## tarF, Teichoic acid glycerol-phosphate transferase in Staphylococcus aureus

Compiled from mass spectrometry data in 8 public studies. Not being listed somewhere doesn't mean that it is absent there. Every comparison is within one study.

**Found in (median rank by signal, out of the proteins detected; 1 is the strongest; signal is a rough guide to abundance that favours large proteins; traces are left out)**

cultured cells  #760 of 1500 (7 studies, 460 to 1100)

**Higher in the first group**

monensin-resistant mutant 2 vs susceptible parent strain — Staphylococcus aureus USA300 JE2 strains grown in Mueller-Hinton broth — 1.4x (n=2)
monensin-resistant mutant 3 vs susceptible parent strain — Staphylococcus aureus USA300 JE2 strains grown in Mueller-Hinton broth — 1.4x (n=2)
monensin-resistant mutant 4 vs susceptible parent strain — Staphylococcus aureus USA300 JE2 strains grown in Mueller-Hinton broth — 1.4x (n=2)